== Lsamp (Limbic system-associated membrane protein), Rattus norvegicus ==

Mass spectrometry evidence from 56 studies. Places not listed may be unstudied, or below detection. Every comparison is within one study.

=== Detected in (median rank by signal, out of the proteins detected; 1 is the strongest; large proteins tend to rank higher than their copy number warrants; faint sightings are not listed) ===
  cerebrospinal fluid; rank 82 of 480 (1 study)
  medial amygdala; rank 290 of 4500 (1 study)
  neocortex; rank 300 of 3300 (1 study)
  nucleus accumbens; rank 410 of 5900 (2 studies, 320 to 510)
  lateral septum; rank 340 of 3800 (1 study)
  cerebral cortex; rank 350 of 3900 (1 study)
  frontal cortex; rank 460 of 5800 (2 studies, 340 to 590)
  hippocampus; rank 420 of 4400 (9 studies, middle half 340 to 480)
  spinal dorsal horn; rank 260 of 1700 (1 study)
  spinal cord; rank 660 of 5500 (4 studies, 210 to 3100)
  cortical neurons; rank 600 of 3300 (2 studies, 390 to 810)
  brain; rank 610 of 3200 (9 studies, middle half 360 to 740)
  retina; rank 370 of 690 (1 study)
  neurointermediate lobe of pituitary; rank 1200 of 7400 (2 studies, 1100 to 1400)
  medial prefrontal cortex; rank 1000 of 4500 (1 study)
  trigeminal ganglion; rank 1300 of 4800 (1 study)
  oligodendrocyte precursor cells; rank 1300 of 3400 (1 study)
  visual cortex; rank 1100 of 1900 (1 study)
  left atrium; rank 2100 of 5600 (1 study)
  heart; rank 1900 of 4000 (5 studies, 880 to 2200)
  right atrium; rank 2200 of 5700 (1 study)
  cerebellum molecular layer; rank 2300 of 5100 (1 study)
  left ventricle; rank 2500 of 5400 (1 study)
  right ventricle; rank 2500 of 5300 (1 study)
  heart left ventricle; rank 2200 of 3600 (2 studies, 1700 to 2700)

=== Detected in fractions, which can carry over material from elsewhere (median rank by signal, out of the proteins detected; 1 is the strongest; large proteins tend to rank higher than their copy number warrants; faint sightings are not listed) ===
  cortical neurons, cell surface; rank 12 of 830 (1 study)
  frontal cortex, synaptosomes; rank 220 of 6700 (1 study)
  brain, synaptic vesicles; rank 150 of 2300 (2 studies, 130 to 180)
  hippocampus, synaptoneurosomes; rank 220 of 3800 (1 study)
  prefrontal cortex, non-synaptic mitochondria; rank 170 of 960 (1 study)
  prefrontal cortex, synaptosol; rank 160 of 850 (1 study)
  hippocampus, synaptosomes; rank 270 of 2100 (1 study)
  prefrontal cortex, synaptosomes; rank 300 of 1800 (1 study)
  striatum, membranes; rank 360 of 2400 (1 study)
  cultured neurons, membranes; rank 440 of 2300 (1 study)

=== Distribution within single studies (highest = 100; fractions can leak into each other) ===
  brain 100

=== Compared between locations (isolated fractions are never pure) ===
  Rattus norvegicus brain; synaptic vesicle fraction vs synaptosome fraction: 1.8x higher (n=3)
  Rattus norvegicus; brain vs liver: quantified only in brain (n=3)